**PC 16:0_16:0**

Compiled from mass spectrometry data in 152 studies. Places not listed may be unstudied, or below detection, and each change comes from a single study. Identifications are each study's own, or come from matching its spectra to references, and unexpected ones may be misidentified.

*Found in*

* blood plasma (Homo sapiens)  24 studies
* blood plasma (Mus musculus)  10 studies
* liver (Mus musculus)  9 studies
* blood serum (Homo sapiens)  5 studies
* blood serum (Mus musculus)  5 studies
* heart (Mus musculus)  4 studies
* blood plasma (Rattus norvegicus)  4 studies
* MDA-MB-231 cells (Homo sapiens)  3 studies
* feces (Homo sapiens)  3 studies
* left ventricle (Homo sapiens)  3 studies
* MIA PaCa-2 cells (Homo sapiens)  3 studies
* brain (Mus musculus)  3 studies
* cecal contents (Mus musculus)  3 studies
* hippocampus (Mus musculus)  3 studies
* subcutaneous adipose tissue (Homo sapiens)  2 studies
* visceral adipose tissue (Homo sapiens)  2 studies
* cerebrospinal fluid (Homo sapiens)  2 studies
* A549 cells (Homo sapiens)  2 studies
* PANC-1 cells (Homo sapiens)  2 studies
* Hep3B cells (Homo sapiens)  2 studies
* ear skin (Mus musculus)  2 studies
* feces (Mus musculus)  2 studies
* skeletal muscle (Mus musculus)  2 studies
* white adipose tissue (Mus musculus)  2 studies
* bone marrow-derived macrophages (Mus musculus)  2 studies
* basal ganglia (Mus musculus)  2 studies
* cerebellum (Mus musculus)  2 studies
* cerebral cortex (Mus musculus)  2 studies
* hypothalamus (Mus musculus)  2 studies
* medulla (Mus musculus)  2 studies
* midbrain (Mus musculus)  2 studies
* olfactory bulb (Mus musculus)  2 studies
* pons (Mus musculus)  2 studies
* thalamus (Mus musculus)  2 studies
* colon contents (Mus musculus)  2 studies
* CD8+ T cells (Mus musculus)  2 studies
* cerebrum (Mus musculus)  2 studies
* right ventricle (Ovis aries)  2 studies
* right ventricle (Rattus norvegicus)  2 studies
* bulb (Allium sativum)  1 study
* aerial parts (Arabidopsis thaliana)  1 study
* shoot (Arabidopsis thaliana)  1 study
* skeletal muscle (Bos taurus)  1 study
* MDCK cells (Canis lupus familiaris)  1 study
* 1771 cells (Canis lupus familiaris)  1 study
* 17CM98 cells (Canis lupus familiaris)  1 study
* Abram cells (Canis lupus familiaris)  1 study
* Angus cells (Canis lupus familiaris)  1 study
* Bliley cells (Canis lupus familiaris)  1 study
* C2 cells (Canis lupus familiaris)  1 study
* CML10C2 cells (Canis lupus familiaris)  1 study
* CML6M cells (Canis lupus familiaris)  1 study
* CMT12 cells (Canis lupus familiaris)  1 study
* CMT27 cells (Canis lupus familiaris)  1 study
* CTAC cells (Canis lupus familiaris)  1 study
* Cindy-HSA cells (Canis lupus familiaris)  1 study
* D17 cells (Canis lupus familiaris)  1 study
* DH82 cells (Canis lupus familiaris)  1 study
* Den-HSA cells (Canis lupus familiaris)  1 study
* Gracie cells (Canis lupus familiaris)  1 study
* HMPOS cells (Canis lupus familiaris)  1 study
* Jones cells (Canis lupus familiaris)  1 study
* McKinley cells (Canis lupus familiaris)  1 study
* Moresco cells (Canis lupus familiaris)  1 study
* Nike cells (Canis lupus familiaris)  1 study
* OS24 cells (Canis lupus familiaris)  1 study
* OSA8 cells (Canis lupus familiaris)  1 study
* PARKS cells (Canis lupus familiaris)  1 study
* SB cells (Canis lupus familiaris)  1 study
* STSA-1 cells (Canis lupus familiaris)  1 study
* Tyler1 cells (Canis lupus familiaris)  1 study
* Tyler2 cells (Canis lupus familiaris)  1 study
* Yamane cells (Canis lupus familiaris)  1 study
* skeletal muscle (Danio rerio)  1 study
* head (Drosophila melanogaster)  1 study
* whole body (Haemonchus contortus)  1 study
* HEK293 cells (Homo sapiens)  1 study
* SKOV3IP1 cells (Homo sapiens)  1 study
* dried blood spots (Homo sapiens)  1 study
* iPSC-derived cardiomyocytes (Homo sapiens)  1 study
* tongue (Homo sapiens)  1 study
* liver (Homo sapiens)  1 study
* dedifferentiated liposarcoma cells (Homo sapiens)  1 study
* CD4+ T cells (Homo sapiens)  1 study
* breast milk (Homo sapiens)  1 study
* bone (Homo sapiens)  1 study
* superior frontal grey matter (Homo sapiens)  1 study
* superior frontal white matter (Homo sapiens)  1 study
* superior parietal grey matter (Homo sapiens)  1 study
* superior parietal white matter (Homo sapiens)  1 study
* blood (Homo sapiens)  1 study
* fallopian tube epithelial cells (Homo sapiens)  1 study
* ovarian cancer cells (Homo sapiens)  1 study
* A375 cells (Homo sapiens)  1 study
* A549 cells (Homo sapiens with Rickettsia parkeri)  1 study
* umbilical cord blood plasma (Homo sapiens)  1 study
* HCT116 spheroids (Homo sapiens)  1 study
* HT-29 spheroids (Homo sapiens)  1 study
* aortic valve (Homo sapiens)  1 study
* U2OS cells (Homo sapiens)  1 study
* MCF-7 cells (Homo sapiens)  1 study
* T-47D cells (Homo sapiens)  1 study
* saliva (Homo sapiens)  1 study
* temporal cortex (Brodmann area 38) (Homo sapiens)  1 study
* RCC4 cells (Homo sapiens)  1 study
* dorsolateral prefrontal cortex (Homo sapiens)  1 study
* HT-1080 cells (Homo sapiens)  1 study
* clear cell renal cell carcinoma (Homo sapiens)  1 study
* kidney (Homo sapiens)  1 study
* adipocyte spheroids (Homo sapiens)  1 study
* brain (Mesocricetus auratus)  1 study
* C2C12 cells (Mus musculus)  1 study
* adrenal gland (Mus musculus)  1 study
* brown adipose tissue (Mus musculus)  1 study
* eye (Mus musculus)  1 study
* kidney (Mus musculus)  1 study
* small intestine (Mus musculus)  1 study
* testis (Mus musculus)  1 study
* cecal contents (Mus musculus with Clostridioides difficile)  1 study
* optic nerve (Mus musculus)  1 study
* skin (Mus musculus)  1 study
* blood plasma (Mus musculus with Plasmodium chabaudi)  1 study
* cecum (Mus musculus with Escherichia coli)  1 study
* cecum (Mus musculus)  1 study
* retina (Mus musculus)  1 study
* mesenchymal stem cells (Mus musculus)  1 study
* spleen B cells (Mus musculus)  1 study
* embryonic fibroblasts (Mus musculus)  1 study
* lung airways (Mus musculus)  1 study
* isocortex (Mus musculus)  1 study
* cultured kidney cells (Mus musculus)  1 study
* lung (Mus musculus)  1 study
* lung (Mus musculus with Mycobacterium tuberculosis)  1 study
* adipose tissue (Mus musculus)  1 study
* colon mucosa (Mus musculus)  1 study
* inguinal adipose tissue (Mus musculus)  1 study
* perigonadal adipose tissue (Mus musculus)  1 study
* KPC cells (Mus musculus)  1 study
* stomach contents (Mus musculus)  1 study
* proximal small intestine contents (Mus musculus)  1 study
* mid small intestine contents (Mus musculus)  1 study
* distal small intestine contents (Mus musculus)  1 study
* NIH-3T3 cells (Mus musculus)  1 study
* heart ventricle (Mus musculus)  1 study
* liver tumor (Mus musculus)  1 study
* bronchoalveolar lavage fluid (Mus musculus)  1 study
* pancreatic tumor cancer cells (Mus musculus)  1 study
* gastrocnemius muscle (Mus musculus)  1 study
* spinal cord (Mus musculus)  1 study
* cultured cells (Mycoplasma mycoides)  1 study
* white adipose tissue (Myotis lucifugus)  1 study
* leaf (Ocimum basilicum)  1 study
* aerial parts (Oryza sativa)  1 study
* blood serum (Rattus norvegicus)  1 study
* gastrocnemius muscle (Rattus norvegicus)  1 study
* heart (Rattus norvegicus)  1 study
* kidney (Rattus norvegicus)  1 study
* lung (Rattus norvegicus)  1 study
* liver (Rattus norvegicus)  1 study
* brown adipose tissue (Rattus norvegicus)  1 study
* white adipose tissue (Rattus norvegicus)  1 study
* aerial parts (Solanum melongena)  1 study
* optic chiasm (Xenopus laevis)  1 study
* optic tectum (Xenopus laevis)  1 study
* feces (microbial community with Homo sapiens)  1 study

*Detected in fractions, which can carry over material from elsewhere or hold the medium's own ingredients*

* culture medium (Homo sapiens)  1 study
* skeletal muscle, mitochondria (Homo sapiens)  1 study
* frontal cortex, extracellular vesicles (Homo sapiens)  1 study
* mesenchymal stem cells, cytosol (Mus musculus)  1 study
* endothelial cells, extracellular vesicles (Mus musculus)  1 study
* NIH-3T3 cells, nucleus (Mus musculus)  1 study
* NIH-3T3 cells, membranes (Mus musculus)  1 study
* skeletal muscle, mitochondria (Mus musculus)  1 study
* blood plasma, lipoprotein fractions (Mus musculus)  1 study
* kidney cortex, mitochondria (Rattus norvegicus)  1 study

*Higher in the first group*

* vemurafenib-resistant vs parental — human A375 melanoma cells — 1.9x (n=4)
* pansteatitis vs healthy, in males — adipose tissue of wild-caught male Mozambique tilapia from Loskop Dam — 5.9x (n=9)
* low-fiber purified diet vs chow, both with anti-PD-1 — serum of female C57BL/6J mice bearing subcutaneous tumors — 1.5x (n=8)
* acetylated LDL preload vs untreated — bone marrow-derived macrophages from male C57BL/6J mice — 2.9x (n=4)
* TLR2 ligand (24 h) vs untreated — bone marrow-derived macrophages differentiated in culture from C57BL/6J mice — 1.7x (n=4)
* TLR7 ligand (24 h) vs untreated — bone marrow-derived macrophages differentiated in culture from C57BL/6J mice — 2.1x (n=4)
* TLR9 ligand (24 h) vs untreated — bone marrow-derived macrophages differentiated in culture from C57BL/6J mice — 1.9x (n=4)
* colorectal adenoma vs healthy controls — human feces — 2.9x (n=30)
* MGB32 (24 h) vs untreated — human HCT-116 colorectal cancer cells — 2.1x (n=4)
* hypoxia vs normoxia — bone marrow mesenchymal stem cells from mouse, commercially obtained, cultured — 4x (n=4)
* hypoxia vs normoxia — cytosolic fraction of mouse bone marrow mesenchymal stem cells, cultured — 3.7x (n=4)
* heat stress (38 °C, 1 day) vs control (22 °C) — upper-ground parts of 17-day-old Arabidopsis thaliana Col-0 plants grown on agar plates — 4.5x (n=3)
* oral squamous cell carcinoma vs healthy contralateral tongue tissue — tongue epithelial tissue of oral cancer patients — 2.4x (n=10)

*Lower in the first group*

* night (ZT17) vs day (ZT5) in db/m mice — EDTA blood plasma of 10-month-old male db/m mice — 1.6x (n=3)
* alkylglycerol diet vs standard chow, in dilated cardiomyopathy — blood plasma of 26-week-old female mice — 1.6x (n=7)
* alkylglycerol diet vs standard chow, in non-transgenic mice — blood plasma of 26-week-old female mice — 1.8x (n=11)
* alkylglycerol diet vs standard chow, in dilated cardiomyopathy — blood plasma of 26-week-old male mice — 1.8x (n=8)
* streptozotocin-induced diabetes (16 weeks) vs non-diabetic vehicle — blood plasma of adult male FVB/NJ mice — 1.6x (n=6)
* skeletonised bone after 219-872 days outdoors vs fresh bone before placement — anterior midshaft tibial cortical bone of human female body donors — 66x (n=4)
* TLR3 ligand (48 h) vs untreated, wild type — bone marrow-derived macrophages from C57BL/6J mice — 1.5x (n=3)
* TLR3 ligand (48 h) vs untreated — bone marrow-derived macrophages from C57BL/6J mice — 1.5x (n=4)
* TLR3 ligand vs untreated — bone marrow-derived macrophages from C57BL/6J mice, wild-type — 1.5x (n=4)
* TLR4 ligand plus interferon-gamma vs untreated, in IFNAR knockout cells — bone marrow-derived macrophages from C57BL/6J mice, IFNAR knockout — 1.5x (n=4)
* LPS plus IFNγ vs untreated — bone marrow-derived macrophages from mice — 1.9x (n=4)
* 3 months after delivery vs at delivery — breast milk of lactating women — 2.1x (n=44)
* phosphoethanolamine (3 days) vs control medium — activated OT-I CD8+ T cells from mice expanded in culture — 1.7x (n=5)
* phosphoethanolamine (5 days) vs control medium — activated OT-I CD8+ T cells from mice expanded in culture — 2x (n=5)
* Pgd knockout vs Pgd flox/flox control — activated splenic CD8+ T cells from mice, cultured 24 h with anti-CD3, anti-CD28 and IL-2 — 1.6x (n=3)
* KPC tumor-bearing vs saline control, young mice — gastrocnemius muscle of young (8-week-old) male mice — 1.6x (n=5)
* cerulenin (IC50, 48 h) vs control — human HCT 116 colorectal cancer spheroids — 2.2x (n=5)
* Fads2 knockout vs wild type — skeletal muscle of 8-10 week old male C57BL/6J mice — 1.5x (n=3)
* Fads2 knockout vs wild type — testis of 8-10 week old male C57BL/6J mice — 1.5x (n=3)
* dimerizer (24 h) vs untreated — human U2OS osteosarcoma cells expressing Dmr-PERK — 2x (n=3)
* Scd1-defective (Scd1 ab-2J) vs wild type — white abdominal fat of 6-week-old male C57BL/6J mice — 1.8x (n=5)